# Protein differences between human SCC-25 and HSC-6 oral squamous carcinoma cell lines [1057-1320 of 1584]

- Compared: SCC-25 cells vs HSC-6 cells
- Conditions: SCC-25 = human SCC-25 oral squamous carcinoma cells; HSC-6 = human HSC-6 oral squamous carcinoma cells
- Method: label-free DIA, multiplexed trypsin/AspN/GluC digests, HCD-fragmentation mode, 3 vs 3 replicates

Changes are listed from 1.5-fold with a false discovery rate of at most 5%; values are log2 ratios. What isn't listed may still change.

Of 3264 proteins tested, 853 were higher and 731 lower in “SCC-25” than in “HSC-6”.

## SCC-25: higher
- PAK2 – Serine/threonine-protein kinase PAK 2 [Q13177] — +1.1, 3/3 agree, q=1e-05
- MT-CO2 – Cytochrome c oxidase subunit 2 [P00403] — +1.1, 3/3 agree, q=1e-06
- TRIP11 – Thyroid receptor-interacting protein 11 [Q15643] — +1.1, 3/3 agree, q=0.0006
- EIF4H – Eukaryotic translation initiation factor 4H [Q15056] — +1.1, 3/3 agree, q=8e-06
- TMED1 – Transmembrane emp24 domain-containing protein 1 [Q13445] — +1.1, 3/3 agree, q=0.0006
- ACTN3 – Alpha-actinin-3 [Q08043] — +1.1, 3/3 agree, q=0.02
- SEC62 – Translocation protein SEC62 [Q99442] — +1.1, 3/3 agree, q=1e-06
- BAIAP2L1 – BAR/IMD domain-containing adapter protein 2-like 1 [Q9UHR4] — +1.1, 3/3 agree, q=0.02
- SRPRB – Signal recognition particle receptor subunit beta [Q9Y5M8] — +1.1, 3/3 agree, q=8e-07
- HMGB1 – High mobility group protein B1 [P09429] — +1.1, 3/3 agree, q=5e-07
- EIF3C – Eukaryotic translation initiation factor 3 subunit C [Q99613] — +1.1, 3/3 agree, q=4e-06
- HAT1 – Histone acetyltransferase type B catalytic subunit [O14929] — +1.1, 3/3 agree, q=0.0001
- UFL1 – E3 UFM1-protein ligase 1 [O94874] — +1.1, 3/3 agree, q=9e-06
- RCC2 – Protein RCC2 [Q9P258] — +1.1, 3/3 agree, q=9e-07
- JUP – Junction plakoglobin [P14923] — +1.1, 3/3 agree, q=4e-07
- SCAF11 – Protein SCAF11 [Q99590] — +1.1, 3/3 agree, q=0.003
- GALNT2 – Polypeptide N-acetylgalactosaminyltransferase 2 [Q10471] — +1.1, 3/3 agree, q=2e-05
- HNRNPUL1 – Heterogeneous nuclear ribonucleoprotein U-like protein 1 [Q9BUJ2] — +1.0, 3/3 agree, q=2e-06
- PTBP3 – Polypyrimidine tract-binding protein 3 [O95758] — +1.0, 3/3 agree, q=1e-05
- MAT2A – S-adenosylmethionine synthase isoform type-2 [P31153] — +1.0, 3/3 agree, q=4e-06
- TXNL4A – Thioredoxin-like protein 4A [P83876] — +1.0, 3/3 agree, q=0.02
- BAZ1B – Tyrosine-protein kinase BAZ1B [Q9UIG0] — +1.0, 3/3 agree, q=0.01
- PCYOX1 – Prenylcysteine oxidase 1 [Q9UHG3] — +1.0, 3/3 agree, q=0.0004
- ETHE1 – Persulfide dioxygenase ETHE1, mitochondrial [O95571] — +1.0, 3/3 agree, q=1e-05
- FDX1 – Adrenodoxin, mitochondrial [P10109] — +1.0, 3/3 agree, q=0.0001
- TTYH3 – Protein tweety homolog 3 [Q9C0H2] — +1.0, 3/3 agree, q=0.003
- NQO1 – NAD(P)H dehydrogenase [quinone] 1 [P15559] — +1.0, 3/3 agree, q=0.0009
- NSUN5 – 28S rRNA (cytosine-C(5))-methyltransferase [Q96P11] — +1.0, 3/3 agree, q=0.004
- CTSB – Cathepsin B [P07858] — +1.0, 3/3 agree, q=1e-06
- CST3 – Cystatin-C [P01034] — +1.0, 3/3 agree, q=0.0004
- DDX60 – Probable ATP-dependent RNA helicase DDX60 [Q8IY21] — +1.0, 3/3 agree, q=0.01
- FKBP10 – Peptidyl-prolyl cis-trans isomerase FKBP10 [Q96AY3] — +1.0, 3/3 agree, q=3e-06
- SDHA – Succinate dehydrogenase [ubiquinone] flavoprotein subunit, mitochondrial [P31040] — +1.0, 3/3 agree, q=1e-06
- GOPC – Golgi-associated PDZ and coiled-coil motif-containing protein [Q9HD26] — +1.0, 3/3 agree, q=0.0002
- PPWD1 – Peptidylprolyl isomerase domain and WD repeat-containing protein 1 [Q96BP3] — +1.0, 3/3 agree, q=0.002
- AP2A1 – AP-2 complex subunit alpha-1 [O95782] — +1.0, 3/3 agree, q=2e-06
- DDX20 – Probable ATP-dependent RNA helicase DDX20 [Q9UHI6] — +1.0, 3/3 agree, q=0.0002
- CLK3 – Dual specificity protein kinase CLK3 [P49761] — +1.0, 3/3 agree, q=0.04
- FAM98B – Protein FAM98B [Q52LJ0] — +1.0, 3/3 agree, q=3e-05
- RTCB – RNA-splicing ligase RtcB homolog [Q9Y3I0] — +1.0, 3/3 agree, q=4e-07
- DRG1 – Developmentally-regulated GTP-binding protein 1 [Q9Y295] — +1.0, 3/3 agree, q=9e-06
- LCP1 – Plastin-2 [P13796] — +1.0, 3/3 agree, q=2e-05
- SLC33A1 – Acetyl-coenzyme A transporter 1 [O00400] — +1.0, 3/3 agree, q=0.008
- CAV2 – Caveolin-2 [P51636] — +1.0, 3/3 agree, q=8e-05
- TBRG4 – FAST kinase domain-containing protein 4 [Q969Z0] — +1.0, 3/3 agree, q=2e-05
- PMPCB – Mitochondrial-processing peptidase subunit beta [O75439] — +1.0, 3/3 agree, q=8e-07
- CAND1 – Cullin-associated NEDD8-dissociated protein 1 [Q86VP6] — +1.0, 3/3 agree, q=3e-06
- MFF – Mitochondrial fission factor [Q9GZY8] — +1.0, 3/3 agree, q=0.0004
- ADPGK – ADP-dependent glucokinase [Q9BRR6] — +1.0, 3/3 agree, q=0.0005
- NRAS – GTPase NRas [P01111] — +1.0, 3/3 agree, q=7e-05
- NAPA – Alpha-soluble NSF attachment protein [P54920] — +1.0, 3/3 agree, q=5e-05
- COLGALT1 – Procollagen galactosyltransferase 1 [Q8NBJ5] — +1.0, 3/3 agree, q=6e-07
- COX6A1 – Cytochrome c oxidase subunit 6A1, mitochondrial [P12074] — +1.0, 3/3 agree, q=0.02
- STX18 – Syntaxin-18 [Q9P2W9] — +1.0, 3/3 agree, q=0.005
- HSD17B4 – Peroxisomal multifunctional enzyme type 2 [P51659] — +1.0, 3/3 agree, q=2e-06
- PPA2 – Inorganic pyrophosphatase 2, mitochondrial [Q9H2U2] — +1.0, 3/3 agree, q=2e-05
- PGAM1 – Phosphoglycerate mutase 1 [P18669] — +1.0, 3/3 agree, q=4e-07
- KIAA2013 – Uncharacterized protein KIAA2013 [Q8IYS2] — +1.0, 3/3 agree, q=0.003
- TRIM25 – E3 ubiquitin/ISG15 ligase TRIM25 [Q14258] — +1.0, 3/3 agree, q=0.002
- EIF3E – Eukaryotic translation initiation factor 3 subunit E [P60228] — +1.0, 3/3 agree, q=1e-06
- ATAD1 – Outer mitochondrial transmembrane helix translocase [Q8NBU5] — +1.0, 3/3 agree, q=0.0003
- OSBPL9 – Oxysterol-binding protein-related protein 9 [Q96SU4] — +1.0, 3/3 agree, q=0.007
- MYH9 – Myosin-9 [P35579] — +1.0, 3/3 agree, q=4e-07
- CD9 – CD9 antigen [P21926] — +1.0, 3/3 agree, q=0.0001
- XPO5 – Exportin-5 [Q9HAV4] — +1.0, 3/3 agree, q=0.0008
- AP2S1 – AP-2 complex subunit sigma [P53680] — +1.0, 3/3 agree, q=2e-05
- DBN1 – Drebrin [Q16643] — +1.0, 3/3 agree, q=2e-06
- PIN1 – Peptidyl-prolyl cis-trans isomerase NIMA-interacting 1 [Q13526] — +1.0, 3/3 agree, q=0.02
- PPP2R5C – Serine/threonine-protein phosphatase 2A 56 kDa regulatory subunit gamma isoform [Q13362] — +1.0, 3/3 agree, q=0.001
- YWHAH – 14-3-3 protein eta [Q04917] — +1.0, 3/3 agree, q=4e-06
- ACOX1 – Peroxisomal acyl-coenzyme A oxidase 1 [Q15067] — +1.0, 3/3 agree, q=9e-05
- IPO7 – Importin-7 [O95373] — +1.0, 3/3 agree, q=4e-05
- CTNNB1 – Catenin beta-1 [P35222] — +1.0, 3/3 agree, q=6e-07
- MACF1 – Microtubule-actin cross-linking factor 1, isoforms 1/2/3/4/5 [Q9UPN3] — +1.0, 3/3 agree, q=0.0001
- COA4 – Cytochrome c oxidase assembly factor 4 homolog, mitochondrial [Q9NYJ1] — +1.0, 3/3 agree, q=5e-05
- ARFGAP1 – ADP-ribosylation factor GTPase-activating protein 1 [Q8N6T3] — +1.0, 3/3 agree, q=0.002
- SPATS2 – Spermatogenesis-associated serine-rich protein 2 [Q86XZ4] — +0.9, 3/3 agree, q=0.006
- DNAJC3 – DnaJ homolog subfamily C member 3 [Q13217] — +0.9, 3/3 agree, q=6e-06
- RPL35 – Large ribosomal subunit protein uL29 [P42766] — +0.9, 3/3 agree, q=1e-05
- ARF5 – ADP-ribosylation factor 5 [P84085] — +0.9, 3/3 agree, q=8e-05
- LACTB – Serine beta-lactamase-like protein LACTB, mitochondrial [P83111] — +0.9, 3/3 agree, q=0.001
- RIDA – 2-iminobutanoate/2-iminopropanoate deaminase [P52758] — +0.9, 3/3 agree, q=0.02
- PUM1 – Pumilio homolog 1 [Q14671] — +0.9, 3/3 agree, q=0.002
- NFIX – Nuclear factor 1 X-type [Q14938] — +0.9, 3/3 agree, q=0.002
- GOLPH3 – Golgi phosphoprotein 3 [Q9H4A6] — +0.9, 3/3 agree, q=7e-05
- PACSIN2 – Protein kinase C and casein kinase substrate in neurons protein 2 [Q9UNF0] — +0.9, 3/3 agree, q=0.02
- NUMA1 – Nuclear mitotic apparatus protein 1 [Q14980] — +0.9, 3/3 agree, q=1e-06
- DDRGK1 – DDRGK domain-containing protein 1 [Q96HY6] — +0.9, 3/3 agree, q=0.0002
- NENF – Neudesin [Q9UMX5] — +0.9, 3/3 agree, q=0.0002
- UBE2D3 – Ubiquitin-conjugating enzyme E2 D3 [P61077] — +0.9, 3/3 agree, q=5e-05
- MBOAT7 – Membrane-bound acylglycerophosphatidylinositol O-acyltransferase MBOAT7 [Q96N66] — +0.9, 3/3 agree, q=0.0002
- IGFBP7 – Insulin-like growth factor-binding protein 7 [Q16270] — +0.9, 3/3 agree, q=0.0001
- AP2A2 – AP-2 complex subunit alpha-2 [O94973] — +0.9, 3/3 agree, q=0.03
- SCAF8 – SR-related and CTD-associated factor 8 [Q9UPN6] — +0.9, 3/3 agree, q=0.008
- RPL15 – Large ribosomal subunit protein eL15 [P61313] — +0.9, 3/3 agree, q=3e-06
- LPCAT1 – Lysophosphatidylcholine acyltransferase 1 [Q8NF37] — +0.9, 3/3 agree, q=2e-05
- STX5 – Syntaxin-5 [Q13190] — +0.9, 3/3 agree, q=0.0001
- OPA1 – Dynamin-like GTPase OPA1, mitochondrial [O60313] — +0.9, 3/3 agree, q=5e-06
- PICALM – Phosphatidylinositol-binding clathrin assembly protein [Q13492] — +0.9, 3/3 agree, q=0.0007
- ERGIC2 – Endoplasmic reticulum-Golgi intermediate compartment protein 2 [Q96RQ1] — +0.9, 3/3 agree, q=0.002
- EIF4G2 – Eukaryotic translation initiation factor 4 gamma 2 [P78344] — +0.9, 3/3 agree, q=2e-06
- LMF2 – Lipase maturation factor 2 [Q9BU23] — +0.9, 3/3 agree, q=0.02
- VANGL1 – Vang-like protein 1 [Q8TAA9] — +0.9, 3/3 agree, q=0.01
- EIF3D – Eukaryotic translation initiation factor 3 subunit D [O15371] — +0.9, 3/3 agree, q=3e-06
- ACOT7 – Cytosolic acyl coenzyme A thioester hydrolase [O00154] — +0.9, 3/3 agree, q=2e-06
- PDIA5 – Protein disulfide-isomerase A5 [Q14554] — +0.9, 3/3 agree, q=0.008
- MINPP1 – Multiple inositol polyphosphate phosphatase 1 [Q9UNW1] — +0.9, 3/3 agree, q=0.0006
- FKBP3 – Peptidyl-prolyl cis-trans isomerase FKBP3 [Q00688] — +0.9, 3/3 agree, q=5e-06
- BCCIP – BRCA2 and CDKN1A-interacting protein [Q9P287] — +0.9, 3/3 agree, q=0.0004
- COPA – Coatomer subunit alpha [P53621] — +0.9, 3/3 agree, q=8e-07
- PSMG1 – Proteasome assembly chaperone 1 [O95456] — +0.9, 3/3 agree, q=0.008
- APOBEC3C – DNA dC->dU-editing enzyme APOBEC-3C [Q9NRW3] — +0.9, 3/3 agree, q=0.003
- FEN1 – Flap endonuclease 1 [P39748] — +0.9, 3/3 agree, q=2e-06
- GOLGA7 – Golgin subfamily A member 7 [Q7Z5G4] — +0.9, 3/3 agree, q=0.04
- CPT1A – Carnitine O-palmitoyltransferase 1, liver isoform [P50416] — +0.9, 3/3 agree, q=3e-05
- EGFR – Epidermal growth factor receptor [P00533] — +0.9, 3/3 agree, q=7e-07
- SPCS2 – Signal peptidase complex subunit 2 [Q15005] — +0.9, 3/3 agree, q=6e-06
- KTN1 – Kinectin [Q86UP2] — +0.9, 3/3 agree, q=1e-06
- FAM98A – Protein FAM98A [Q8NCA5] — +0.9, 3/3 agree, q=0.02
- MPZL1 – Myelin protein zero-like protein 1 [O95297] — +0.9, 3/3 agree, q=0.01
- BCAT2 – Branched-chain-amino-acid aminotransferase, mitochondrial [O15382] — +0.9, 3/3 agree, q=0.006
- GTF2I – General transcription factor II-I [P78347] — +0.9, 3/3 agree, q=2e-06
- TCEAL4 – Transcription elongation factor A protein-like 4 [Q96EI5] — +0.9, 3/3 agree, q=0.04
- BCL9L – B-cell CLL/lymphoma 9-like protein [Q86UU0] — +0.9, 3/3 agree, q=0.01
- TMEM41B – Transmembrane protein 41B [Q5BJD5] — +0.9, 3/3 agree, q=0.004
- EIF3L – Eukaryotic translation initiation factor 3 subunit L [Q9Y262] — +0.9, 3/3 agree, q=8e-06
- SLC38A2 – Sodium-coupled neutral amino acid symporter 2 [Q96QD8] — +0.9, 3/3 agree, q=0.001
- TMED9 – Transmembrane emp24 domain-containing protein 9 [Q9BVK6] — +0.9, 3/3 agree, q=2e-06
- SSB – Lupus La protein [P05455] — +0.9, 3/3 agree, q=9e-07
- PSMD2 – 26S proteasome non-ATPase regulatory subunit 2 [Q13200] — +0.9, 3/3 agree, q=2e-06
- LSG1 – Large subunit GTPase 1 homolog [Q9H089] — +0.9, 3/3 agree, q=7e-05
- ATP6V1E1 – V-type proton ATPase subunit E 1 [P36543] — +0.9, 3/3 agree, q=0.0003

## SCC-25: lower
- AGK – Acylglycerol kinase, mitochondrial [Q53H12] — -0.8, 3/3 agree, q=0.0001
- LSM5 – U6 snRNA-associated Sm-like protein LSm5 [Q9Y4Y9] — -0.8, 3/3 agree, q=4e-06
- TIA1 – Cytotoxic granule associated RNA binding protein TIA1 [P31483] — -0.8, 3/3 agree, q=0.002
- GNL3 – Guanine nucleotide-binding protein-like 3 [Q9BVP2] — -0.8, 3/3 agree, q=0.0002
- YWHAB – 14-3-3 protein beta/alpha [P31946] — -0.8, 3/3 agree, q=1e-06
- STRN – Striatin [O43815] — -0.8, 3/3 agree, q=0.02
- FLOT1 – Flotillin-1 [O75955] — -0.8, 3/3 agree, q=0.0004
- FAM136A – Protein FAM136A [Q96C01] — -0.8, 3/3 agree, q=0.001
- NOP14 – Nucleolar protein 14 [P78316] — -0.8, 3/3 agree, q=0.001
- DHX9 – ATP-dependent RNA helicase A [Q08211] — -0.8, 3/3 agree, q=1e-06
- NDUFV2 – NADH dehydrogenase [ubiquinone] flavoprotein 2, mitochondrial [P19404] — -0.8, 3/3 agree, q=3e-05
- EFTUD2 – 116 kDa U5 small nuclear ribonucleoprotein component [Q15029] — -0.8, 3/3 agree, q=1e-06
- PGRMC1 – Membrane-associated progesterone receptor component 1 [O00264] — -0.8, 3/3 agree, q=1e-06
- POLR2J – DNA-directed RNA polymerase II subunit RPB11-a [P52435] — -0.8, 3/3 agree, q=0.006
- TXN – Thioredoxin [P10599] — -0.8, 3/3 agree, q=1e-06
- NOL10 – Nucleolar protein 10 [Q9BSC4] — -0.8, 3/3 agree, q=3e-05
- TIMM8A – Mitochondrial import inner membrane translocase subunit Tim8 A [O60220] — -0.8, 3/3 agree, q=5e-05
- TUBB4A – Tubulin beta-4A chain [P04350] — -0.8, 3/3 agree, q=6e-06
- MRPL43 – Large ribosomal subunit protein mL43 [Q8N983] — -0.8, 3/3 agree, q=5e-05
- BAZ2A – Bromodomain adjacent to zinc finger domain protein 2A [Q9UIF9] — -0.8, 3/3 agree, q=0.01
- PPIF – Peptidyl-prolyl cis-trans isomerase F, mitochondrial [P30405] — -0.8, 3/3 agree, q=3e-06
- LSM2 – U6 snRNA-associated Sm-like protein LSm2 [Q9Y333] — -0.8, 3/3 agree, q=0.0007
- UFM1 – Ubiquitin-fold modifier 1 [P61960] — -0.8, 3/3 agree, q=0.01
- PRPF31 – U4/U6 small nuclear ribonucleoprotein Prp31 [Q8WWY3] — -0.8, 3/3 agree, q=2e-05
- MRPL54 – Large ribosomal subunit protein mL54 [Q6P161] — -0.8, 3/3 agree, q=0.007
- HARS2 – Histidine--tRNA ligase, mitochondrial [P49590] — -0.8, 3/3 agree, q=0.02
- GNS – N-acetylglucosamine-6-sulfatase [P15586] — -0.8, 3/3 agree, q=0.0001
- ALDOC – Fructose-bisphosphate aldolase C [P09972] — -0.8, 3/3 agree, q=0.009
- COX17 – Cytochrome c oxidase copper chaperone [Q14061] — -0.8, 3/3 agree, q=9e-05
- PUM3 – Pumilio homolog 3 [Q15397] — -0.8, 3/3 agree, q=3e-05
- H2BC4 – Histone H2B type 1-C/E/F/G/I [P62807] — -0.8, 3/3 agree, q=1e-06
- DAP3 – Small ribosomal subunit protein mS29 [P51398] — -0.8, 3/3 agree, q=2e-05
- GARS1 – Glycine--tRNA ligase [P41250] — -0.8, 3/3 agree, q=2e-05
- ZNF638 – Zinc finger protein 638 [Q14966] — -0.8, 3/3 agree, q=0.0002
- TOX4 – TOX high mobility group box family member 4 [O94842] — -0.8, 3/3 agree, q=0.01
- PPIE – Peptidyl-prolyl cis-trans isomerase E [Q9UNP9] — -0.8, 3/3 agree, q=8e-05
- HDGFL2 – Hepatoma-derived growth factor-related protein 2 [Q7Z4V5] — -0.8, 3/3 agree, q=0.002
- C1QBP – Complement component 1 Q subcomponent-binding protein, mitochondrial [Q07021] — -0.8, 3/3 agree, q=2e-06
- MTA2 – Metastasis-associated protein MTA2 [O94776] — -0.8, 3/3 agree, q=6e-06
- RSL24D1 – Probable ribosome biogenesis protein RLP24 [Q9UHA3] — -0.8, 3/3 agree, q=0.02
- MRPL9 – Large ribosomal subunit protein bL9m [Q9BYD2] — -0.8, 3/3 agree, q=0.008
- DHODH – Dihydroorotate dehydrogenase (quinone), mitochondrial [Q02127] — -0.8, 3/3 agree, q=0.002
- PROCR – Endothelial protein C receptor [Q9UNN8] — -0.8, 3/3 agree, q=0.009
- H2AC21 – Histone H2A type 2-B [Q8IUE6] — -0.8, 3/3 agree, q=7e-06
- DYNC1H1 – Cytoplasmic dynein 1 heavy chain 1 [Q14204] — -0.8, 3/3 agree, q=0.0001
- SENP3 – Sentrin-specific protease 3 [Q9H4L4] — -0.8, 3/3 agree, q=0.002
- PFN2 – Profilin-2 [P35080] — -0.8, 3/3 agree, q=8e-06
- PAICS – Bifunctional phosphoribosylaminoimidazole carboxylase/phosphoribosylaminoimidazole succinocarboxamide synthetase [P22234] — -0.8, 3/3 agree, q=0.005
- MRPL21 – Large ribosomal subunit protein bL21m [Q7Z2W9] — -0.8, 3/3 agree, q=0.0002
- NAPRT – Nicotinate phosphoribosyltransferase [Q6XQN6] — -0.8, 3/3 agree, q=0.03
- ZFR – Zinc finger RNA-binding protein [Q96KR1] — -0.7, 3/3 agree, q=3e-05
- RARS1 – Arginine--tRNA ligase, cytoplasmic [P54136] — -0.7, 3/3 agree, q=3e-06
- SACM1L – Phosphatidylinositol-3-phosphatase SAC1 [Q9NTJ5] — -0.7, 3/3 agree, q=0.005
- CIRBP – Cold-inducible RNA-binding protein [Q14011] — -0.7, 3/3 agree, q=0.0001
- PRDX6 – Peroxiredoxin-6 [P30041] — -0.7, 3/3 agree, q=9e-06
- KARS1 – Lysine--tRNA ligase [Q15046] — -0.7, 3/3 agree, q=8e-06
- NVL – Nuclear valosin-containing protein-like [O15381] — -0.7, 3/3 agree, q=0.007
- HPRT1 – Hypoxanthine-guanine phosphoribosyltransferase [P00492] — -0.7, 3/3 agree, q=0.0004
- CCAR2 – Cell cycle and apoptosis regulator protein 2 [Q8N163] — -0.7, 3/3 agree, q=2e-06
- TK1 – Thymidine kinase, cytosolic [P04183] — -0.7, 3/3 agree, q=0.009
- CREB1 – Cyclic AMP-responsive element-binding protein 1 [P16220] — -0.7, 3/3 agree, q=0.003
- PFDN5 – Prefoldin subunit 5 [Q99471] — -0.7, 3/3 agree, q=0.03
- CD46 – Membrane cofactor protein [P15529] — -0.7, 3/3 agree, q=0.002
- SLC35A4 – SLC35A4 upstream open reading frame protein [L0R6Q1] — -0.7, 3/3 agree, q=0.004
- MKI67 – Proliferation marker protein Ki-67 [P46013] — -0.7, 3/3 agree, q=2e-06
- MAD1L1 – Mitotic spindle assembly checkpoint protein MAD1 [Q9Y6D9] — -0.7, 3/3 agree, q=0.006
- SMARCA1 – SWI/SNF-related matrix-associated actin-dependent regulator of chromatin subfamily A member 1 [P28370] — -0.7, 3/3 agree, q=0.03
- PKM – Pyruvate kinase PKM [P14618] — -0.7, 3/3 agree, q=2e-06
- MMTAG2 – Multiple myeloma tumor-associated protein 2 [Q9BU76] — -0.7, 3/3 agree, q=0.004
- DAZAP1 – DAZ-associated protein 1 [Q96EP5] — -0.7, 3/3 agree, q=6e-06
- COX20 – Cytochrome c oxidase assembly protein COX20, mitochondrial [Q5RI15] — -0.7, 3/3 agree, q=0.02
- TCOF1 – Treacle protein [Q13428] — -0.7, 3/3 agree, q=1e-05
- SUPT6H – Transcription elongation factor SPT6 [Q7KZ85] — -0.7, 3/3 agree, q=0.0002
- ARPC5 – Actin-related protein 2/3 complex subunit 5 [O15511] — -0.7, 3/3 agree, q=0.03
- C8orf82 – UPF0598 protein C8orf82 [Q6P1X6] — -0.7, 3/3 agree, q=0.009
- HSPD1 – 60 kDa heat shock protein, mitochondrial [P10809] — -0.7, 3/3 agree, q=2e-06
- CAPN2 – Calpain-2 catalytic subunit [P17655] — -0.7, 3/3 agree, q=0.01
- SUMF1 – Formylglycine-generating enzyme [Q8NBK3] — -0.7, 3/3 agree, q=0.03
- NOL6 – Nucleolar protein 6 [Q9H6R4] — -0.7, 3/3 agree, q=9e-06
- TRIM23 – E3 ubiquitin-protein ligase TRIM23 [P36406] — -0.7, 3/3 agree, q=0.004
- AIP – AH receptor-interacting protein [O00170] — -0.7, 3/3 agree, q=0.0004
- HNRNPH2 – Heterogeneous nuclear ribonucleoprotein H2 [P55795] — -0.7, 3/3 agree, q=8e-06
- HSPA4 – Heat shock 70 kDa protein 4 [P34932] — -0.7, 3/3 agree, q=2e-06
- HTATSF1 – 17S U2 SnRNP complex component HTATSF1 [O43719] — -0.7, 3/3 agree, q=0.0002
- NXF1 – Nuclear RNA export factor 1 [Q9UBU9] — -0.7, 3/3 agree, q=0.0005
- PLIN3 – Perilipin-3 [O60664] — -0.7, 3/3 agree, q=2e-05
- H2AX – Histone H2AX [P16104] — -0.7, 3/3 agree, q=0.0002
- SUCLG2 – Succinate--CoA ligase [GDP-forming] subunit beta, mitochondrial [Q96I99] — -0.7, 3/3 agree, q=1e-05
- NHP2 – H/ACA ribonucleoprotein complex subunit 2 [Q9NX24] — -0.7, 3/3 agree, q=6e-06
- NOP2 – 28S rRNA (cytosine(4447)-C(5))-methyltransferase [P46087] — -0.7, 3/3 agree, q=2e-06
- SNRNP200 – U5 small nuclear ribonucleoprotein 200 kDa helicase [O75643] — -0.7, 3/3 agree, q=3e-06
- NDUFA12 – NADH dehydrogenase [ubiquinone] 1 alpha subcomplex subunit 12 [Q9UI09] — -0.7, 3/3 agree, q=0.0002
- HSPA14 – Heat shock 70 kDa protein 14 [Q0VDF9] — -0.7, 3/3 agree, q=0.004
- ZC3H18 – Zinc finger CCCH domain-containing protein 18 [Q86VM9] — -0.7, 3/3 agree, q=0.003
- HNRNPH1 – Heterogeneous nuclear ribonucleoprotein H [P31943] — -0.7, 3/3 agree, q=2e-06
- PTGES2 – Prostaglandin E synthase 2 [Q9H7Z7] — -0.7, 3/3 agree, q=2e-05
- ESYT2 – Extended synaptotagmin-2 [A0FGR8] — -0.7, 3/3 agree, q=0.0002
- RAD21 – Double-strand-break repair protein rad21 homolog [O60216] — -0.7, 3/3 agree, q=0.0001
- ZC3H11A – Zinc finger CCCH domain-containing protein 11A [O75152] — -0.7, 3/3 agree, q=0.0001
- KRT1 – Keratin, type II cytoskeletal 1 [P04264] — -0.7, 3/3 agree, q=0.04
- NDUFB7 – NADH dehydrogenase [ubiquinone] 1 beta subcomplex subunit 7 [P17568] — -0.7, 3/3 agree, q=0.002
- ANXA3 – Annexin A3 [P12429] — -0.7, 3/3 agree, q=0.0006
- H3-3A – Histone H3.3 [P84243] — -0.7, 3/3 agree, q=3e-06
- WIZ – Protein Wiz [O95785] — -0.7, 3/3 agree, q=0.02
- SPTAN1 – Spectrin alpha chain, non-erythrocytic 1 [Q13813] — -0.7, 3/3 agree, q=7e-06
- VBP1 – Prefoldin subunit 3 [P61758] — -0.7, 3/3 agree, q=0.0009
- RRP7A – Ribosomal RNA-processing protein 7 homolog A [Q9Y3A4] — -0.7, 3/3 agree, q=0.02
- MCM4 – DNA replication licensing factor MCM4 [P33991] — -0.7, 3/3 agree, q=2e-06
- HSBP1 – Heat shock factor-binding protein 1 [O75506] — -0.7, 3/3 agree, q=0.0008
- TARS1 – Threonine--tRNA ligase 1, cytoplasmic [P26639] — -0.7, 3/3 agree, q=0.0004
- ABCB7 – Iron-sulfur clusters transporter ABCB7, mitochondrial [O75027] — -0.7, 3/3 agree, q=0.05
- PIGK – GPI-anchor transamidase [Q92643] — -0.7, 3/3 agree, q=0.003
- CTPS1 – CTP synthase 1 [P17812] — -0.7, 3/3 agree, q=0.002
- UTP20 – Small subunit processome component 20 homolog [O75691] — -0.7, 3/3 agree, q=7e-05
- FLNB – Filamin-B [O75369] — -0.7, 3/3 agree, q=3e-06
- BUD31 – Protein BUD31 homolog [P41223] — -0.7, 3/3 agree, q=0.0001
- RALY – RNA-binding protein Raly [Q9UKM9] — -0.7, 3/3 agree, q=3e-06
- H2AC20 – Histone H2A type 2-C [Q16777] — -0.7, 3/3 agree, q=3e-06
- ANAPC7 – Anaphase-promoting complex subunit 7 [Q9UJX3] — -0.7, 3/3 agree, q=0.01
- PDS5A – Sister chromatid cohesion protein PDS5 homolog A [Q29RF7] — -0.7, 3/3 agree, q=0.0006
- PSMD5 – 26S proteasome non-ATPase regulatory subunit 5 [Q16401] — -0.7, 3/3 agree, q=0.003
- DDX23 – Probable ATP-dependent RNA helicase DDX23 [Q9BUQ8] — -0.7, 3/3 agree, q=1e-05
- CCDC86 – Coiled-coil domain-containing protein 86 [Q9H6F5] — -0.7, 3/3 agree, q=6e-05
- PRPF3 – U4/U6 small nuclear ribonucleoprotein Prp3 [O43395] — -0.7, 3/3 agree, q=0.0001
- COPS2 – COP9 signalosome complex subunit 2 [P61201] — -0.7, 3/3 agree, q=0.001
- NME2 – Nucleoside diphosphate kinase B [P22392] — -0.7, 3/3 agree, q=3e-06
- RBM7 – RNA-binding protein 7 [Q9Y580] — -0.7, 3/3 agree, q=0.0008
- NFYA – Nuclear transcription factor Y subunit alpha [P23511] — -0.7, 3/3 agree, q=0.02
- SCAMP2 – Secretory carrier-associated membrane protein 2 [O15127] — -0.7, 3/3 agree, q=0.02
- NUDC – Nuclear migration protein nudC [Q9Y266] — -0.7, 3/3 agree, q=0.0003
- NCBP3 – Nuclear cap-binding protein subunit 3 [Q53F19] — -0.7, 3/3 agree, q=0.001
- SARNP – SAP domain-containing ribonucleoprotein [P82979] — -0.7, 3/3 agree, q=6e-06